# Schizosaccharomyces pombe pam16, Mitochondrial import inner membrane translocase subunit tim16 [Q9C1W5]

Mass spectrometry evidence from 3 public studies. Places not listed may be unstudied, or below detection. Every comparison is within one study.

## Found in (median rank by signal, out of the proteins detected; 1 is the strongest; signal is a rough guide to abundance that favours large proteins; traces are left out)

* cultured cells  rank 1800 of 3600 (1 study)

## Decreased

* Schizosaccharomyces pombe whole-cell lysates | phosphate-free medium for 4 h vs before starvation | 1.4x
* Schizosaccharomyces pombe whole-cell lysates | phosphate-free medium for 8 h vs before starvation | 1.7x
* Schizosaccharomyces pombe whole-cell lysates | phosphate-free medium for 12 h vs before starvation | 1.7x
* Schizosaccharomyces pombe whole-cell lysates | phosphate-free medium for 24 h vs before starvation | 1.7x
* culture medium of Schizosaccharomyces pombe cells grown in defined synthetic medium for 12 h | phosphate starvation for 12 h vs phosphate-replete medium | 2.1x (n=3)